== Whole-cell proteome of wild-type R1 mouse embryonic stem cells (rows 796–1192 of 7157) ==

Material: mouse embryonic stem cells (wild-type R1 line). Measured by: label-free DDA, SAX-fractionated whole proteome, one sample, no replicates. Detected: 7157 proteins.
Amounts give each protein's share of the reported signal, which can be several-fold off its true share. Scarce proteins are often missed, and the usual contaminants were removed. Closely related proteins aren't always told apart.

Delta(14)-sterol reductase LBR (Lbr): 0.025%; Tumor protein D54 (Tpd52l2): 0.025%; HEAT repeat-containing protein 3 (Heatr3): 0.025%; Lysine-specific histone demethylase 1A (Kdm1a): 0.025%; Ataxin 2-like (Atxn2l): 0.025%; Exosome complex component 10 (Exosc10): 0.025%; E3 ubiquitin-protein ligase UBR5 (Ubr5): 0.025%; Tubulin--tyrosine ligase-like protein 12 (Ttll12): 0.025%; mRNA turnover protein 4 homolog (Mrto4): 0.025%.
U3 small nucleolar RNA-associated protein 18 homolog (Utp18): 0.025%; Kinectin 1 (Ktn1): 0.025%; S-methyl-5'-thioadenosine phosphorylase (Mtap): 0.025%; WD repeat-containing protein 43 (Wdr43): 0.025%; p21-activated protein kinase-interacting protein 1 (Pak1ip1): 0.025%; Phosphoenolpyruvate carboxykinase [GTP], mitochondrial (Pck2): 0.025%; Sorting nexin-5 (Snx5): 0.025%; RNA-binding protein 8A (Rbm8a): 0.025%; Nucleolar protein 14 (Nop14): 0.025%.
Single-stranded DNA-binding protein, mitochondrial (Ssbp1): 0.025%; 3-hydroxyacyl-CoA dehydrogenase type-2 (Hsd17b10): 0.025%; Deoxynucleoside triphosphate triphosphohydrolase SAMHD1 (Samhd1): 0.025%; X-ray repair cross-complementing protein 5 (Xrcc5): 0.025%; Radixin (Rdx): 0.025%; Probable ATP-dependent RNA helicase DDX46 (Ddx46): 0.025%; m7GpppX diphosphatase (Dcps): 0.025%; Protein transport protein Sec31A (Sec31a): 0.025%; U3 small nucleolar ribonucleoprotein protein MPP10 (Mphosph10): 0.024%.
Branched-chain-amino-acid aminotransferase, mitochondrial (Bcat2): 0.024%; Afadin (Afdn): 0.024%; WD and tetratricopeptide repeats protein 1 (Wdtc1): 0.024%; Ras-related protein Rap-1b (Rap1b): 0.024%; Cytochrome c oxidase subunit NDUFA4 (Ndufa4): 0.024%; Ubiquitin-like FUBI-ribosomal protein eS30 fusion protein (Fau): 0.024%; WD40 repeat-containing protein SMU1 (Smu1): 0.024%; AP-2 complex subunit alpha-2 (Ap2a2): 0.024%; Ubiquitin-conjugating enzyme E2 D3 (Ube2d3/Ube2d2): 0.024%.
E3 ubiquitin-protein ligase NEDD4-like (Nedd4l): 0.024%; Large ribosomal subunit protein eL28 (Rpl28): 0.024%; Cold shock domain-containing protein E1 (Csde1): 0.024%; Paladin (Pald1): 0.024%; Cytochrome b-c1 complex subunit 1, mitochondrial (Uqcrc1): 0.024%; Casein kinase II subunit alpha' (Csnk2a2): 0.024%; Methylthioribose-1-phosphate isomerase (Mri1): 0.024%; Ubiquilin-1 (Ubqln1): 0.024%; Cytosolic non-specific dipeptidase (Cndp2): 0.024%.
Isopentenyl-diphosphate Delta-isomerase 1 (Idi1): 0.024%; DNA polymerase (Pold1): 0.024%; Anillin (Anln): 0.024%; COP9 signalosome complex subunit 2 (Cops2): 0.024%; Lamina-associated polypeptide 2, isoforms alpha/zeta (Tmpo): 0.024%; Coatomer subunit delta (Arcn1): 0.024%; MMS19 nucleotide excision repair protein homolog (Mms19): 0.024%; RIKEN cDNA 2900026A02 gene (2900026A02Rik): 0.024%; Signal recognition particle subunit SRP72 (Srp72): 0.024%.
Exportin-7 (Xpo7): 0.023%; ATP-dependent DNA/RNA helicase DHX36 (Dhx36): 0.023%; Nucleoside diphosphate kinase A (Nme1): 0.023%; NADH dehydrogenase [ubiquinone] 1 alpha subcomplex subunit 10, mitochondrial (Ndufa10): 0.023%; Large ribosomal subunit protein uL30-like 1 (Rpl7l1): 0.023%; RNA-binding protein 25 (Rbm25): 0.023%; Testis-expressed protein 10 (Tex10): 0.023%; Importin-11 (Ipo11): 0.023%; Prefoldin subunit 5 (Pfdn5): 0.023%.
NAD-dependent malic enzyme, mitochondrial (Me2): 0.023%; Fermitin family homolog 2 (Fermt2): 0.023%; Citrate synthase, mitochondrial (Cs): 0.023%; mRNA cap guanine-N(7) methyltransferase (Rnmt): 0.023%; THUMP domain-containing protein 1 (Thumpd1): 0.023%; Ubiquitin carboxyl-terminal hydrolase 28 (Usp28): 0.023%; Protein phosphatase 1 regulatory subunit 7 (Ppp1r7): 0.023%; Clustered mitochondria protein homolog (Cluh): 0.023%; Cytochrome c oxidase subunit 6C (Cox6c): 0.023%.
Proteasome activator complex subunit 3 (Psme3): 0.023%; Integrator complex subunit 3 (Ints3): 0.023%; Phosphatidylinositol-binding clathrin assembly protein (Picalm): 0.023%; 26S proteasome non-ATPase regulatory subunit 4 (Psmd4): 0.023%; Sister chromatid cohesion protein PDS5 homolog B (Pds5b): 0.023%; Nuclear valosin-containing protein-like (Nvl): 0.023%; WD repeat-containing protein 5 (Wdr5): 0.023%; Nucleoplasmin-3 (Npm3): 0.023%; Signal transducer and activator of transcription 3 (Stat3): 0.023%.
U3 small nucleolar RNA-associated protein 6 homolog (Utp6): 0.023%; Structural maintenance of chromosomes flexible hinge domain-containing protein 1 (Smchd1): 0.023%; Actin-related protein 2 (Actr2): 0.023%; Ribosome production factor 2 homolog (Rpf2): 0.023%; U4/U6 small nuclear ribonucleoprotein Prp31 (Prpf31): 0.023%; Isocitrate dehydrogenase (Idh3b): 0.023%; DNA (cytosine-5)-methyltransferase 3-like (Dnmt3l): 0.023%; Nardilysin (Nrdc): 0.023%; Moesin (Msn): 0.023%.
Mitochondrial import receptor subunit TOM70 (Tomm70): 0.022%; D-dopachrome decarboxylase (Ddt): 0.022%; Nucleolar protein 6 (Nol6): 0.022%; Sepiapterin reductase (Spr): 0.022%; Protein PBDC1 (Pbdc1): 0.022%; NHP2-like protein 1 (Snu13): 0.022%; Vinculin (Vcl): 0.022%; Serine/threonine-protein phosphatase 6 regulatory subunit 3 (Ppp6r3): 0.022%; V-type proton ATPase subunit E 1 (Atp6v1e1): 0.022%.
Solute carrier family 2, facilitated glucose transporter member 3 (Slc2a3): 0.022%; Eukaryotic translation initiation factor 3 subunit J-B (Eif3j2/Eif3j1): 0.022%; NEDD8-activating enzyme E1 catalytic subunit (Uba3): 0.022%; Recombining binding protein suppressor of hairless (Rbpj): 0.022%; Thymidylate synthase (Tyms): 0.022%; ATP-dependent RNA helicase DDX19A (Ddx19a): 0.022%; CCAAT-binding factor domain-containing protein (Noc4l): 0.022%; Transforming protein RhoA (Rhoa): 0.022%; ATPase family AAA domain-containing protein 3A (Atad3a): 0.022%.
Ras-related protein Rab-14 (Rab14): 0.022%; Eukaryotic translation initiation factor 1A, X-chromosomal (Eif1ax): 0.022%; SWI/SNF-related matrix-associated actin-dependent regulator of chromatin subfamily D member 1 (Smarcd1): 0.022%; U3 small nucleolar RNA-interacting protein 2 (Rrp9): 0.022%; Probable rRNA-processing protein EBP2 (Ebna1bp2): 0.022%; Eukaryotic translation elongation factor 1 epsilon-1 (Eef1e1): 0.022%; Small ribosomal subunit protein eS21 (Rps21): 0.022%; Protein arginine N-methyltransferase 7 (Prmt7): 0.022%; Ubiquitin carboxyl-terminal hydrolase 10 (Usp10): 0.022%.
Stathmin (Stmn1): 0.022%; Integrin beta-1 (Itgb1): 0.022%; Peptidyl-prolyl cis-trans isomerase NIMA-interacting 1 (Pin1): 0.021%; MKI67 FHA domain-interacting nucleolar phosphoprotein (Nifk): 0.021%; Nucleoporin SEH1 (Seh1l): 0.021%; ADP-ribosylation factor-binding protein GGA2 (Gga2): 0.021%; U3 small nucleolar RNA-associated protein 15 homolog (Utp15): 0.021%; Calcium homeostasis endoplasmic reticulum protein (Cherp): 0.021%; RNA polymerase II-associated protein 1 (Rpap1): 0.021%.
Mini-chromosome maintenance complex-binding protein (Mcmbp): 0.021%; Vacuolar protein sorting-associated protein 4B (Vps4b): 0.021%; Protein SEC13 homolog (Sec13): 0.021%; Copine-1 (Cpne1): 0.021%; Protein PML (Pml): 0.021%; Serine/arginine-rich splicing factor 2 (Srsf2): 0.021%; Isocitrate dehydrogenase [NAD] subunit gamma 1, mitochondrial (Idh3g): 0.021%; Hydroxyacyl-coenzyme A dehydrogenase, mitochondrial (Hadh): 0.021%; Pleiotropic regulator 1 (Plrg1): 0.021%.
Tensin-3 (Tns3): 0.021%; Symplekin (Sympk): 0.021%; Superoxide dismutase [Mn], mitochondrial (Sod2): 0.021%; Septin-9 (Septin9): 0.021%; DnaJ homolog subfamily C member 8 (Dnajc8): 0.021%; U4/U6 small nuclear ribonucleoprotein Prp3 (Prpf3): 0.021%; Isocitrate dehydrogenase [NADP], mitochondrial (Idh2): 0.021%; Zinc finger protein 638 (Zfp638): 0.021%; U3 small nucleolar RNA-associated protein 4 homolog (Utp4): 0.021%.
Paraspeckle component 1 (Pspc1): 0.021%; Chromobox protein homolog 1 (Cbx1): 0.021%; Annexin A11 (Anxa11): 0.021%; Replication factor C subunit 4 (Rfc4): 0.021%; MKIAA0670 protein (Acin1): 0.021%; Ubiquitin-conjugating enzyme E2 C (Ube2c): 0.021%; Putative E3 ubiquitin-protein ligase UBR7 (Ubr7): 0.021%; Porphobilinogen deaminase (Hmbs): 0.021%; Aspartyl aminopeptidase (Dnpep): 0.021%.
14-3-3 protein beta/alpha (Ywhab): 0.021%; ATPase family gene 2 protein homolog A (Afg2a): 0.021%; Cell growth-regulating nucleolar protein (Lyar): 0.021%; Cytoplasmic FMR1-interacting protein 1 (Cyfip1): 0.021%; Platelet-activating factor acetylhydrolase IB subunit beta (Pafah1b1): 0.021%; SAP domain-containing ribonucleoprotein (Sarnp): 0.021%; Myelin expression factor 2 (Myef2): 0.021%; Spliceosome associated factor 3, U4/U6 recycling protein (Sart3): 0.021%; Glutamate-rich WD repeat-containing protein 1 (Grwd1): 0.021%.
Superkiller complex protein 8 (Skic8): 0.02%; Histone acetyltransferase KAT7 (Kat7): 0.02%; Mitochondrial-processing peptidase subunit alpha (Pmpca): 0.02%; Cathepsin D (Ctsd): 0.02%; Methyl-CpG-binding domain protein 3 (Mbd3): 0.02%; Nuclear pore complex protein Nup214 (Nup214): 0.02%; Fatty acid-binding protein 5 (Fabp5): 0.02%; Heme oxygenase 1 (Hmox1): 0.02%; Ubiquitin-conjugating enzyme E2 K (Ube2k): 0.02%.
UBX domain-containing protein 1 (Ubxn1): 0.02%; ATP-dependent RNA helicase DDX42 (Ddx42): 0.02%; Heterogeneous nuclear ribonucleoprotein Q (Hnrnpr): 0.02%; Ubiquitin-associated protein 2 (Ubap2): 0.02%; Dihydropteridine reductase (Qdpr): 0.02%; Cytoplasmic dynein 1 light intermediate chain 1 (Dync1li1): 0.02%; Programmed cell death 6-interacting protein (Pdcd6ip): 0.02%; WD repeat-containing protein 1 (Wdr1): 0.02%; U5 small nuclear ribonucleoprotein 40 kDa protein (Snrnp40): 0.02%.
Peptidyl-prolyl cis-trans isomerase FKBP5 (Fkbp5): 0.02%; Importin subunit alpha-3 (Kpna4): 0.02%; Serine/threonine-protein kinase OSR1 (Oxsr1): 0.02%; WD repeat and HMG-box DNA-binding protein 1 (Wdhd1): 0.02%; Serine/arginine-rich splicing factor 5 (Srsf5): 0.02%; 60S ribosomal export protein NMD3 (Nmd3): 0.02%; COP9 signalosome complex subunit 6 (Cops6): 0.02%; Cullin-5 (Cul5): 0.02%; Ferritin (Q3THE6): 0.02%.
Rab GDP dissociation inhibitor alpha (Gdi1): 0.02%; Elongator complex protein 2 (Elp2): 0.02%; Dihydrolipoyllysine-residue acetyltransferase component of pyruvate dehydrogenase complex, mitochondrial (Dlat): 0.02%; N-acetylneuraminate-9-phosphate synthase (Nans): 0.02%; Pyruvate dehydrogenase E1 component subunit alpha, somatic form, mitochondrial (Pdha1): 0.02%; Methylosome protein WDR77 (Wdr77): 0.02%; Large proline-rich protein BAG6 (Bag6): 0.019%; E3 ubiquitin-protein ligase UBR4 (Ubr4): 0.019%; Cysteine and histidine-rich domain-containing protein 1 (Chordc1): 0.019%.
Aldo-keto reductase family 1 member A1 (Akr1a1): 0.019%; N-alpha-acetyltransferase 10 (Naa10): 0.019%; Acyl-CoA-binding protein (Dbi): 0.019%; Zinc phosphodiesterase ELAC protein 2 (Elac2): 0.019%; U2 small nuclear ribonucleoprotein A' (Snrpa1): 0.019%; Sorting nexin-2 (Snx2): 0.019%; Protein CDV3 (Cdv3): 0.019%; Proteasome subunit beta type-2 (Psmb2): 0.019%; NADH dehydrogenase [ubiquinone] flavoprotein 1, mitochondrial (Ndufv1): 0.019%.
MORC family CW-type zinc finger protein 3 (Morc3): 0.019%; Wings apart-like protein homolog (Wapl): 0.019%; HSPB1-associated protein 1 (Hspbap1): 0.019%; Ubiquitin carboxyl-terminal hydrolase isozyme L1 (Uchl1): 0.019%; Microtubule-associated protein 1S (Map1s): 0.019%; Serpin H1 (Serpinh1): 0.019%; Mitotic checkpoint protein BUB3 (Bub3): 0.019%; Nuclear pore glycoprotein p62 (Nup62): 0.019%; Growth factor receptor-bound protein 2 (Grb2): 0.019%.
Protein lin-28 homolog A (Lin28a): 0.019%; Methionine aminopeptidase 1 (Metap1): 0.019%; Ubiquitin-conjugating enzyme E2 variant 2 (Ube2v2): 0.019%; ATP-dependent RNA helicase DHX30 (Dhx30): 0.019%; Cyclin-dependent kinase 2 (Cdk2): 0.019%; General transcription factor IIE subunit 1 (Gtf2e1): 0.019%; Phosphatidylinositol transfer protein beta isoform (Pitpnb): 0.019%; Sal-like protein 4 (Sall4): 0.019%; Probable ATP-dependent RNA helicase DDX27 (Ddx27): 0.019%.
Small ubiquitin-related modifier 2 (Sumo2): 0.019%; H/ACA ribonucleoprotein complex subunit 1 (Gar1): 0.019%; Large ribosomal subunit protein eL42 (Rpl36a): 0.019%; KH domain-containing, RNA-binding, signal transduction-associated protein 1 (Khdrbs1): 0.019%; NADH dehydrogenase [ubiquinone] iron-sulfur protein 2, mitochondrial (Ndufs2): 0.019%; Methylcytosine dioxygenase TET1 (Tet1): 0.019%; Nucleolar and coiled-body phosphoprotein 1 (Nolc1): 0.019%; Protein ELYS (Ahctf1): 0.019%; Apoptosis-inducing factor 1, mitochondrial (Aifm1): 0.019%.
Eukaryotic translation initiation factor 4B (Eif4b): 0.019%; Proteasome activator complex subunit 4 (Psme4): 0.019%; Fructose-2,6-bisphosphatase TIGAR (Tigar): 0.019%; Mortality factor 4-like protein 1 (Morf4l1): 0.019%; GRB10-interacting GYF protein 2 (Gigyf2): 0.019%; FMR1-interacting protein NUFIP2 (Nufip2): 0.019%; Caspase-3 (Casp3): 0.019%; mRNA export factor (Rae1): 0.019%; COP9 signalosome complex subunit 5 (Cops5): 0.019%.
Cytochrome b5 type B (Cyb5b): 0.019%; Transformer-2 protein homolog beta (Tra2b): 0.019%; Protein ERGIC-53 (Lman1): 0.019%; Protein transport protein Sec23B (Sec23b): 0.018%; Vesicle-fusing ATPase (Nsf): 0.018%; Cleavage and polyadenylation specificity factor subunit 5 (Nudt21): 0.018%; Mitotic spindle assembly checkpoint protein MAD2A (Mad2l1): 0.018%; Tubulin beta-6 chain (Tubb6): 0.018%; Protein Niban 2 (Niban2): 0.018%.
Importin-4 (Ipo4): 0.018%; DNA (cytosine-5)-methyltransferase 3A (Dnmt3a): 0.018%; Alpha-aminoadipic semialdehyde dehydrogenase (Aldh7a1): 0.018%; Histone H1.4 (H1-4): 0.018%; Peroxisomal multifunctional enzyme type 2 (Hsd17b4): 0.018%; Translation initiation factor eIF2B subunit beta (Eif2b2): 0.018%; Periodic tryptophan protein 1 homolog (Pwp1): 0.018%; SRSF protein kinase 1 (Srpk1): 0.018%; Protein timeless homolog (Timeless): 0.018%.
Adenosine kinase (Adk): 0.018%; COP9 signalosome complex subunit 1 (Gps1): 0.018%; U3 small nucleolar RNA-associated protein 14 homolog A (Utp14a): 0.018%; Heterogeneous nuclear ribonucleoprotein D-like (Hnrnpdl): 0.018%; Dual specificity mitogen-activated protein kinase kinase 1 (Map2k1): 0.018%; Glucosidase 2 subunit beta (Prkcsh): 0.018%; Nuclear pore complex protein Nup85 (Nup85): 0.018%; Eukaryotic translation initiation factor 4H (Eif4h): 0.018%; Tight junction protein 1 (Tjp1): 0.018%.
NEDD8-activating enzyme E1 regulatory subunit (Nae1): 0.018%; Tyrosine-protein kinase BAZ1B (Baz1b): 0.018%; Calcium-binding protein 39 (Cab39): 0.018%; Metastasis-associated protein MTA2 (Mta2): 0.018%; Insulin-like growth factor 2 mRNA-binding protein 3 (Igf2bp3): 0.018%; Sentrin-specific protease 3 (Senp3): 0.018%; AHNAK nucleoprotein (Ahnak): 0.018%; Glucosamine 6-phosphate N-acetyltransferase (Gnpnat1): 0.018%; Myosin regulatory light chain 12B (Myl12b/Myl9): 0.017%.
ESF1 homolog (Esf1): 0.017%; Cleavage and polyadenylation specificity factor subunit 3 (Cpsf3): 0.017%; Lysophosphatidic acid phosphatase type 6 (Acp6): 0.017%; Cullin-3 (Cul3): 0.017%; Replication protein A 32 kDa subunit (Rpa2): 0.017%; Nucleolar protein 10 (Nol10): 0.017%; DNA polymerase epsilon catalytic subunit A (Pole): 0.017%; Glutathione S-transferase P 1 (Gstp1): 0.017%; Very-long-chain enoyl-CoA reductase (Tecr): 0.017%.
Isochorismatase domain-containing protein 2A (Isoc2a): 0.017%; Band 4.1-like protein 2 (Epb41l2): 0.017%; Anaphase-promoting complex subunit 1 (Anapc1): 0.017%; Exopolyphosphatase PRUNE1 (Prune1): 0.017%; SNW domain-containing protein 1 (Snw1): 0.017%; Glutathione S-transferase Mu 1 (Gstm1): 0.017%; RNA-binding protein Raly (Raly): 0.017%; Peptidyl-prolyl cis-trans isomerase FKBP1A (Fkbp1a): 0.017%; Leucine-rich repeat-containing protein 47 (Lrrc47): 0.017%.
Serine/threonine-protein phosphatase 4 regulatory subunit 3A (Ppp4r3a): 0.017%; Serine/threonine-protein phosphatase 2A 65 kDa regulatory subunit A beta isoform (Ppp2r1b): 0.017%; Cytochrome b-c1 complex subunit 7 (Uqcrb): 0.017%; Elongation factor G, mitochondrial (Gfm1): 0.017%; GrpE protein homolog 1, mitochondrial (Grpel1): 0.017%; Cell division cycle and apoptosis regulator protein 1 (Ccar1): 0.017%; Cystathionine gamma-lyase (Cth): 0.017%; Protein enabled homolog (Enah): 0.017%; 2-oxoglutarate dehydrogenase-like, mitochondrial (Ogdhl): 0.017%.
Crooked neck-like protein 1 (Crnkl1): 0.017%; Replication factor C subunit 2 (Rfc2): 0.017%; Enoyl-CoA hydratase, mitochondrial (Echs1): 0.017%; F-actin-capping protein subunit alpha-1 (Capza1): 0.017%; Processing of 1, ribonuclease P/MRP family, (S. cerevisiae) (Pop1): 0.017%; Pseudouridylate synthase 7 homolog (Pus7): 0.017%; General vesicular transport factor p115 (Uso1): 0.017%; Probable ATP-dependent RNA helicase DDX23 (Ddx23): 0.017%; YTH domain-containing family protein 2 (Ythdf2): 0.017%.
Notchless protein homolog 1 (Nle1): 0.017%; Replication factor C subunit 5 (Rfc5): 0.016%; 2-oxoisovalerate dehydrogenase subunit alpha, mitochondrial (Bckdha): 0.016%; Succinate dehydrogenase [ubiquinone] iron-sulfur subunit, mitochondrial (Sdhb): 0.016%; Cleavage and polyadenylation specificity factor subunit 1 (Cpsf1): 0.016%; Ribosomal biogenesis protein LAS1L (Las1l): 0.016%; 5'-nucleotidase domain containing 2 (Nt5dc2): 0.016%; Probable RNA-binding protein 19 (Rbm19): 0.016%; RNA-binding protein EWS (Ewsr1): 0.016%.
Chloride intracellular channel protein 4 (Clic4): 0.016%; Pre-mRNA-splicing factor SPF27 (Bcas2): 0.016%; ATP-dependent RNA helicase DHX29 (Dhx29): 0.016%; V-type proton ATPase subunit H (Atp6v1h): 0.016%; Dihydropyrimidinase-related protein 1 (Crmp1): 0.016%; Ornithine aminotransferase, mitochondrial (Oat): 0.016%; Nucleolar protein 16 (Nop16): 0.016%; Polycomb protein EED (Eed): 0.016%; Very-long-chain 3-oxoacyl-CoA reductase (Hsd17b12): 0.016%.
Mitotic checkpoint serine/threonine-protein kinase BUB1 beta (Bub1b): 0.016%; Selenocysteine-specific elongation factor (Eefsec): 0.016%; Protein argonaute-2 (Ago2): 0.016%; Cytochrome b5 (Cyb5a): 0.016%; Elongator complex protein 3 (Elp3): 0.016%; Serine/threonine-protein phosphatase 2A 56 kDa regulatory subunit (Ppp2r5d): 0.016%; U4/U6.U5 tri-snRNP-associated protein 1 (Sart1): 0.016%; Translation initiation factor eIF2B subunit gamma (Eif2b3): 0.016%; DNA repair protein RAD50 (Rad50): 0.016%.
Dynein light chain 1, cytoplasmic (Dynll1): 0.016%; Nucleolar protein 11 (Nol11): 0.016%; B-TFIID TATA-box binding protein associated factor 1 (Btaf1): 0.016%; Rho GTPase-activating protein 1 (Arhgap1): 0.016%; Ribonucleoprotein PTB-binding 1 (Raver1): 0.016%; Luc7-like protein 3 (Luc7l3): 0.016%; Myotrophin (Mtpn): 0.016%; GTP:AMP phosphotransferase AK3, mitochondrial (Ak3): 0.016%; Transcriptional regulator QRICH1 (Qrich1): 0.016%.
Protein PRRC2C (Prrc2c): 0.016%; Replication factor C subunit 1 (Rfc1): 0.016%; Signal recognition particle subunit SRP68 (Srp68): 0.016%; Parafibromin (Cdc73): 0.016%; Proteasome subunit beta type-7 (Psmb7): 0.016%; Periodic tryptophan protein 2 homolog (Pwp2): 0.016%; Echinoderm microtubule-associated protein-like 4 (Eml4): 0.016%; DNA-directed RNA polymerase II subunit RPB3 (Polr2c): 0.016%; ADP-ribosylhydrolase ARH1 (Adprh): 0.016%.
Actin-related protein 2/3 complex subunit 1B (Arpc1b): 0.016%; Nuclear pore complex protein Nup153 (Nup153): 0.016%; Ribosomal RNA processing protein 1 homolog A (Rrp1): 0.016%; Coronin-1C (Coro1c): 0.016%; Cell division cycle protein 23 homolog (Cdc23): 0.016%; RNA polymerase-associated protein CTR9 homolog (Ctr9): 0.016%; Endoplasmic reticulum resident protein 29 (Erp29): 0.016%; Histone-lysine N-methyltransferase EZH2 (Ezh2): 0.016%; Nucleoporin NUP188 (Nup188): 0.016%.
U6 snRNA-associated Sm-like protein LSm2 (Lsm2): 0.016%; Acyl-coenzyme A thioesterase 9, mitochondrial (Acot9): 0.016%; Cleavage and polyadenylation specificity factor subunit 6 (Cpsf6): 0.016%; Proteasome assembly chaperone 1 (Psmg1): 0.015%; AP-1 complex subunit gamma-1 (Ap1g1): 0.015%; Protein IMPACT (Impact): 0.015%; Vesicular integral-membrane protein VIP36 (Lman2): 0.015%; Peptidyl-prolyl cis-trans isomerase-like 1 (Ppil1): 0.015%; Glycine cleavage system H protein, mitochondrial (Gcsh): 0.015%.
Eukaryotic translation initiation factor 4E (Eif4e): 0.015%; Protein phosphatase 1 regulatory subunit 12A (Ppp1r12a): 0.015%; Stomatin-like protein 2, mitochondrial (Stoml2): 0.015%; DAZ-associated protein 1 (Dazap1): 0.015%; Neurolysin, mitochondrial (Nln): 0.015%; Mesencephalic astrocyte-derived neurotrophic factor (Manf): 0.015%; Transformation/transcription domain-associated protein (Trrap): 0.015%; Jupiter microtubule associated homolog 2 (Jpt2): 0.015%; E3 ubiquitin-protein ligase listerin (Ltn1): 0.015%.
Cohesin subunit SA-2 (Stag2): 0.015%; Sphingomyelin phosphodiesterase 4 (Smpd4): 0.015%; Nck-associated protein 1 (Nckap1): 0.015%; Gem (Nuclear organelle) associated protein 4 (Gemin4): 0.015%; Protein NipSnap homolog 1 (Nipsnap1): 0.015%; Protein MAK16 homolog (Mak16): 0.015%; Transportin-2 (Tnpo2): 0.015%; Emerin (Emd): 0.015%; Cleavage stimulation factor subunit 3 (Cstf3): 0.015%.
Pre-mRNA-splicing factor SYF1 (Xab2): 0.015%.